== Sus scrofa Ig-like domain-containing protein (LOC100125542) ==

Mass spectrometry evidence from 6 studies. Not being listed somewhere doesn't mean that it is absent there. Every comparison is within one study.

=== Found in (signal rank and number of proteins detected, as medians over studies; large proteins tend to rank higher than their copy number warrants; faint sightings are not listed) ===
- lung upper lobe — rank 32 of 2900 (1 study)
- lung lower lobe — rank 44 of 3200 (1 study)
- blood serum — rank 16 of 320 (1 study)
- fermented sausage (Sus scrofa with Lactococcus lactis) — rank 58 of 1900 (1 study)
- lung — rank 130 of 6100 (1 study)
- heart left ventricle — rank 190 of 1300 (1 study)

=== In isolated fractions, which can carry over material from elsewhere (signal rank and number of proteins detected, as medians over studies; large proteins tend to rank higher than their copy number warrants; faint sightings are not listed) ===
- kidney, cytosol — rank 110 of 1600 (1 study)
- liver, cytosol — rank 150 of 1300 (1 study)
- liver, microsomes — rank 330 of 1800 (1 study)